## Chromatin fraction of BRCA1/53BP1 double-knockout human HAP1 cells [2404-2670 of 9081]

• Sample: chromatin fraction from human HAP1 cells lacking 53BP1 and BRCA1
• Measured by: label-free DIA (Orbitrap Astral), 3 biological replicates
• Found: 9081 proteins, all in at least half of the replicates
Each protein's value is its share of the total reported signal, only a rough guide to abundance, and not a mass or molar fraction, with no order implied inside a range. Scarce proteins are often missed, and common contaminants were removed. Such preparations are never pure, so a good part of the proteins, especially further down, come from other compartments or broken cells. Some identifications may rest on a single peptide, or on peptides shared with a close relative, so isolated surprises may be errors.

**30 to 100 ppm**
Gene	Protein
ACACA	Acetyl-CoA carboxylase 1
ACBD5	Acyl-CoA-binding domain-containing protein 5
ADSS2	Adenylosuccinate synthetase isozyme 2
AGFG1	Arf-GAP domain and FG repeat-containing protein 1
AKAP13	A-kinase anchor protein 13
ALG5	Dolichyl-phosphate beta-glucosyltransferase
ALPL	Alkaline phosphatase, tissue-nonspecific isozyme
ANO6	Anoctamin-6
ANXA5	Annexin A5
AP3D1	AP-3 complex subunit delta-1
APEH	Acylamino-acid-releasing enzyme
ARG2	Arginase-2, mitochondrial
ARL3	ADP-ribosylation factor-like protein 3
ARL6IP4	ADP-ribosylation factor-like protein 6-interacting protein 4
ASAH1	Acid ceramidase
ASH2L	Set1/Ash2 histone methyltransferase complex subunit ASH2
ATP2C1	Calcium-transporting ATPase type 2C member 1
ATP5ME	ATP synthase F(0) complex subunit e, mitochondrial
ATP6V1D	V-type proton ATPase subunit D
AUP1	Lipid droplet-regulating VLDL assembly factor AUP1
B3GAT3	Galactosylgalactosylxylosylprotein 3-beta-glucuronosyltransferase 3
BAD	Bcl2-associated agonist of cell death
BCL7C	B-cell CLL/lymphoma 7 protein family member C
BCORL1	BCL-6 corepressor-like protein 1
BLTP1	Bridge-like lipid transfer protein family member 1
BRD3	Bromodomain-containing protein 3
BRMS1L	Breast cancer metastasis-suppressor 1-like protein
C1orf174	UPF0688 protein C1orf174
C2CD4C	C2 calcium-dependent domain-containing protein 4C
C4A/C4B	Complement C4-A
C6orf89	Bombesin receptor-activated protein C6orf89
CAB39L	Calcium-binding protein 39-like
CAPN1	Calpain-1 catalytic subunit
CARM1	Histone-arginine methyltransferase CARM1
CARMIL1	F-actin-uncapping protein LRRC16A
CCDC51	Mitochondrial potassium channel
CD44	CD44 antigen
CDK12	Cyclin-dependent kinase 12
CDK8	Cyclin-dependent kinase 8
CDK9	Cyclin-dependent kinase 9
CDKAL1	Threonylcarbamoyladenosine tRNA methylthiotransferase
CGN	Cingulin
CHCHD3	MICOS complex subunit MIC19
CHD8	Chromodomain-helicase-DNA-binding protein 8
CKAP2	Cytoskeleton-associated protein 2
CMSS1	Protein CMSS1
CNPY2	Protein canopy homolog 2
CORO7	Coronin-7
COX15	Heme A synthase COX15
COX19	Cytochrome c oxidase assembly protein COX19
COX6C	Cytochrome c oxidase subunit 6C
CPOX	Oxygen-dependent coproporphyrinogen-III oxidase, mitochondrial
CSNK1E/CSNK1D	Casein kinase I isoform epsilon
CSNK2A2	Casein kinase II subunit alpha'
CUX1	Homeobox protein cut-like 1
CYFIP1/CYFIP2	Cytoplasmic FMR1-interacting protein 1
CYP20A1	Cytochrome P450 20A1
CYRIB	CYFIP-related Rac1 interactor B
DAXX	Death domain-associated protein 6
DBR1	Lariat debranching enzyme
DDAH1	N(G),N(G)-dimethylarginine dimethylaminohydrolase 1
DDX19A	ATP-dependent RNA helicase DDX19A
DDX50	ATP-dependent RNA helicase DDX50
DHFR/DHFR2	Dihydrofolate reductase
DHX33	ATP-dependent RNA helicase DHX33
DHX37	Probable ATP-dependent RNA helicase DHX37
DIPK2A	Divergent protein kinase domain 2A
DNTTIP2	Deoxynucleotidyltransferase terminal-interacting protein 2
DOLPP1	Dolichyldiphosphatase 1
DTNA/DTNB	Dystrobrevin alpha
EARS2	Nondiscriminating glutamyl-tRNA synthetase EARS2, mitochondrial
EEF1E1	Eukaryotic translation elongation factor 1 epsilon-1
EFHD1	EF-hand domain-containing protein D1
EHD1	EH domain-containing protein 1
EIF4E2	Eukaryotic translation initiation factor 4E type 2
ELL	RNA polymerase II elongation factor ELL
EMC6	ER membrane protein complex subunit 6
EPN1	Epsin-1
EPS15L1	Epidermal growth factor receptor substrate 15-like 1
ERGIC3	Endoplasmic reticulum-Golgi intermediate compartment protein 3
FKBP2	Peptidyl-prolyl cis-trans isomerase FKBP2
FLNC	Filamin-C
FSAF1	40S small subunit processome assembly factor 1
GEMIN4	Gem-associated protein 4
GEMIN5	Gem-associated protein 5
GET4	Golgi to ER traffic protein 4 homolog
GFM2	Ribosome-releasing factor 2, mitochondrial
GGA1	ADP-ribosylation factor-binding protein GGA1
GLYR1	Cytokine-like nuclear factor N-PAC
GM2A	Ganglioside GM2 activator
GOLPH3	Golgi phosphoprotein 3
GOPC	Golgi-associated PDZ and coiled-coil motif-containing protein
GPAA1	GPI-anchor transamidase component GPAA1
GPKOW	G-patch domain and KOW motifs-containing protein
GRPEL2	GrpE protein homolog 2, mitochondrial
GTF2H1	General transcription factor IIH subunit 1
GTF3C4	General transcription factor 3C polypeptide 4
GTPBP1	GTP-binding protein 1
HELLS	Lymphoid-specific helicase
HS2ST1	Heparan sulfate 2-O-sulfotransferase 1
HSDL1	Inactive hydroxysteroid dehydrogenase-like protein 1
HSPA13	Heat shock 70 kDa protein 13
HYCC1	Hyccin
IBA57	Iron-sulfur cluster assembly factor IBA57, mitochondrial
ICAM5	Intercellular adhesion molecule 5
ICMT	Protein-S-isoprenylcysteine O-methyltransferase
IDI1	Isopentenyl-diphosphate Delta-isomerase 1
ILKAP	Integrin-linked kinase-associated serine/threonine phosphatase 2C
IMP3	U3 small nucleolar ribonucleoprotein protein IMP3
IMPDH1	Inosine-5'-monophosphate dehydrogenase 1
INCENP	Inner centromere protein
INO80E	INO80 complex subunit E
INTS1	Integrator complex subunit 1
INTS11	Integrator complex subunit 11
INTS9	Integrator complex subunit 9
IPO4	Importin-4
IRF2BP1	Interferon regulatory factor 2-binding protein 1
ISOC1	Isochorismatase domain-containing protein 1
ISY1	Pre-mRNA-splicing factor ISY1 homolog
ITPK1	Inositol-tetrakisphosphate 1-kinase
ITPR2	Inositol 1,4,5-trisphosphate-gated calcium channel ITPR2
JMY	Junction-mediating and -regulatory protein
KANSL1	KAT8 regulatory NSL complex subunit 1
KIAA1671	Uncharacterized protein KIAA1671
KIF1A	Kinesin-like protein KIF1A
KIF20B	Kinesin-like protein KIF20B
KIF22	Kinesin-like protein KIF22
KIF2A	Kinesin-like protein KIF2A
KIF4A	Chromosome-associated kinesin KIF4A
KIF7	Kinesin-like protein KIF7
KRI1	Protein KRI1 homolog
LAMA5	Laminin subunit alpha-5
LNPK	Endoplasmic reticulum junction formation protein lunapark
LSM12	Protein LSM12
MACO1	Macoilin
MACROD1	ADP-ribose glycohydrolase MACROD1
MARS2	Methionine--tRNA ligase, mitochondrial
MCAM	Cell surface glycoprotein MUC18
MDM4	Protein Mdm4
MED23	Mediator of RNA polymerase II transcription subunit 23
MFN2/MFN1	Mitofusin-2
MIB1	E3 ubiquitin-protein ligase MIB1
MICU1	Calcium uptake protein 1, mitochondrial
MLLT1	Protein ENL
MLLT11	Protein AF1q
MPG	DNA-3-methyladenine glycosylase
MRGBP	MRG/MORF4L-binding protein
MRM3	rRNA methyltransferase 3, mitochondrial
MRPL43	Large ribosomal subunit protein mL43
MSH6	DNA mismatch repair protein Msh6
MT-ND5	NADH-ubiquinone oxidoreductase chain 5
MTX1	Metaxin-1
NCKAP1	Nck-associated protein 1
NCOR1	Nuclear receptor corepressor 1
NDUFA11	NADH dehydrogenase [ubiquinone] 1 alpha subcomplex subunit 11
NDUFA12	NADH dehydrogenase [ubiquinone] 1 alpha subcomplex subunit 12
NDUFAF5	Arginine-hydroxylase NDUFAF5, mitochondrial
NECTIN2	Nectin-2
NFYA	Nuclear transcription factor Y subunit alpha
NHSL3	NHS-like protein 3
NOL7	U3 small nucleolar RNA-associated protein NOL7
NRDC	Nardilysin
NSFL1C	NSFL1 cofactor p47
NSMCE1	Non-structural maintenance of chromosomes element 1 homolog
NUDT19	Acyl-coenzyme A diphosphatase NUDT19
ORMDL2/ORMDL3/ORMDL1	ORM1-like protein 2
P4HA1	Prolyl 4-hydroxylase subunit alpha-1
PAFAH1B1	Platelet-activating factor acetylhydrolase IB subunit beta
PAIP2B	Polyadenylate-binding protein-interacting protein 2B
PARVB	Beta-parvin
PAWR	PRKC apoptosis WT1 regulator protein
PC	Pyruvate carboxylase, mitochondrial
PCCA	Propionyl-CoA carboxylase alpha chain, mitochondrial
PDLIM5	PDZ and LIM domain protein 5
PDXDC1/PDXDC2P	Pyridoxal-dependent decarboxylase domain-containing protein 1
PEG10	Retrotransposon-derived protein PEG10
PELP1	Proline-, glutamic acid- and leucine-rich protein 1
PICALM	Phosphatidylinositol-binding clathrin assembly protein
PIGK	GPI-anchor transamidase
PIGT	GPI-anchor transamidase component PIGT
PLCG2	1-phosphatidylinositol 4,5-bisphosphate phosphodiesterase gamma-2
POLA2	DNA polymerase alpha subunit B
POLR1E	DNA-directed RNA polymerase I subunit RPA49
PPAN	Suppressor of SWI4 1 homolog
PPME1	Protein phosphatase methylesterase 1
PPP1R14B	Protein phosphatase 1 regulatory subunit 14B
PPP2R5C	Serine/threonine-protein phosphatase 2A 56 kDa regulatory subunit gamma isoform
PPP2R5D/PPP2R5C	Serine/threonine-protein phosphatase 2A 56 kDa regulatory subunit delta isoform
PPP2R5E	Serine/threonine-protein phosphatase 2A 56 kDa regulatory subunit epsilon isoform
PPP4C	Serine/threonine-protein phosphatase 4 catalytic subunit
PPP6C	Serine/threonine-protein phosphatase 6 catalytic subunit
PRC1	Protein regulator of cytokinesis 1
PRIM1	DNA primase small subunit
PRKCI	Protein kinase C iota type
PRPS2	Ribose-phosphate pyrophosphokinase 2
PTBP3	Polypyrimidine tract-binding protein 3
PTPA	Serine/threonine-protein phosphatase 2A activator
PTPRF/PTPRD	Receptor-type tyrosine-protein phosphatase F
QDPR	Dihydropteridine reductase
RAB27A	Ras-related protein Rab-27A
RBM26	RNA-binding protein 26
RBM42	RNA-binding protein 42
RCOR3	REST corepressor 3
RDH11	Retinol dehydrogenase 11
RFC4	Replication factor C subunit 4
RRP1B	Ribosomal RNA processing protein 1 homolog B
SAP30BP	SAP30-binding protein
SARS2	Serine--tRNA ligase, mitochondrial
SCML2	Sex comb on midleg-like protein 2
SEC23A	Protein transport protein Sec23A
SELENOH	Selenoprotein H
SELENOT	Thioredoxin reductase-like selenoprotein T
SEPTIN11	Septin-11
SHPRH	E3 ubiquitin-protein ligase SHPRH
SLC25A17	Peroxisomal membrane protein PMP34
SLC27A2	Long-chain fatty acid transport protein 2
SLC29A2	Equilibrative nucleoside transporter 2
SLC44A1	Choline transporter-like protein 1
SLC7A6	Y+L amino acid transporter 2
SLX9	Ribosome biogenesis protein SLX9 homolog
SNRNP27	U4/U6.U5 small nuclear ribonucleoprotein 27 kDa protein
SPTLC2	Serine palmitoyltransferase 2
SREK1	Splicing regulatory glutamine/lysine-rich protein 1
STAU2	Double-stranded RNA-binding protein Staufen homolog 2
STRN3	Striatin-3
STX6	Syntaxin-6
STXBP2	Syntaxin-binding protein 2
STXBP3	Syntaxin-binding protein 3
SUN2	SUN domain-containing protein 2
SYAP1	Synapse-associated protein 1
SYPL1	Synaptophysin-like protein 1
SYVN1	E3 ubiquitin-protein ligase synoviolin
TBL1XR1	F-box-like/WD repeat-containing protein TBL1XR1
TBP	TATA-box-binding protein
THOC6	THO complex subunit 6
TIMM13	Mitochondrial import inner membrane translocase subunit Tim13
TLN2	Talin-2
TMEM209	Transmembrane protein 209
TOLLIP	Toll-interacting protein
TOP3A	DNA topoisomerase 3-alpha
TOR1AIP2	Torsin-1A-interacting protein 2
TPD52	Tumor protein D52
TRIM22	E3 ubiquitin-protein ligase TRIM22
TRIP11	Thyroid receptor-interacting protein 11
TRIP12	E3 ubiquitin-protein ligase TRIP12
TRNT1	CCA tRNA nucleotidyltransferase 1, mitochondrial
TTC27	Tetratricopeptide repeat protein 27
TXNDC9	Thioredoxin domain-containing protein 9
TXNRD2	Thioredoxin reductase 2, mitochondrial
UFC1	Ubiquitin-fold modifier-conjugating enzyme 1
UQCRQ	Cytochrome b-c1 complex subunit 8
URB2	Unhealthy ribosome biogenesis protein 2 homolog
UTP18	U3 small nucleolar RNA-associated protein 18 homolog
VPS25	Vacuolar protein-sorting-associated protein 25
VRK2	Serine/threonine-protein kinase VRK2
VTI1B	Vesicle transport through interaction with t-SNAREs homolog 1B
WASL	Actin nucleation-promoting factor WASL
WDHD1	WD repeat and HMG-box DNA-binding protein 1
WDR36	WD repeat-containing protein 36
WDR81	WD repeat-containing protein 81
WDR89	WD repeat-containing protein 89
WLS	Protein wntless homolog
YKT6	Synaptobrevin homolog YKT6
YTHDF3/YTHDF1	YTH domain-containing family protein 3
ZDHHC8	Palmitoyltransferase ZDHHC8
ZMYM4/ZMYM3	Zinc finger MYM-type protein 4
ZNF592	Zinc finger protein 592